== GPAT3 (Glycerol-3-phosphate acyltransferase 3) in Sus scrofa ==

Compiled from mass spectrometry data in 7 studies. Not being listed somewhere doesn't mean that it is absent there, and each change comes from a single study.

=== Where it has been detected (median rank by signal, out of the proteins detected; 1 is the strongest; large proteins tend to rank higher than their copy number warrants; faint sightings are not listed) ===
• IPEC-J2 cells (Sus scrofa with Salmonella enterica) | #1200 of 2100 (1 study)
• IPEC-J2 cells | #1200 of 2000 (1 study)
• kidney | #1800 of 3300 (1 study)
• left ventricle | #2400 of 5000 (1 study)
• pancreatic ductal organoids | #3100 of 8300 (1 study)
• duodenum | #2300 of 3500 (1 study)
• right ventricle | #2900 of 5000 (1 study)
• anterior pituitary cells | #3600 of 6400 (1 study)
• longissimus dorsi muscle | #3300 of 5100 (1 study)
• left atrium | #3600 of 5200 (1 study)
• right atrium | #3600 of 5200 (1 study)